Title: PC O-18:1_20:3

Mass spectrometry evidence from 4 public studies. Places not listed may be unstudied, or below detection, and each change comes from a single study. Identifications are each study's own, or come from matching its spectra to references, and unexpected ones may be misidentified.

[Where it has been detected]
- HEK293 cells (Homo sapiens) | 1 study
- tongue (Homo sapiens) | 1 study
- subcutaneous adipose tissue (Homo sapiens) | 1 study
- visceral adipose tissue (Homo sapiens) | 1 study
- A549 cells (Homo sapiens) | 1 study
- A549 cells (Homo sapiens with Rickettsia parkeri) | 1 study
- testis (Mus musculus) | 1 study

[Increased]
- Fads2 knockout vs wild type [testis of 8-10 week old male C57BL/6J mice]: 1.6× (n=3)
- oral squamous cell carcinoma vs healthy contralateral tongue tissue [tongue epithelial tissue of oral cancer patients]: 2.1× (n=10)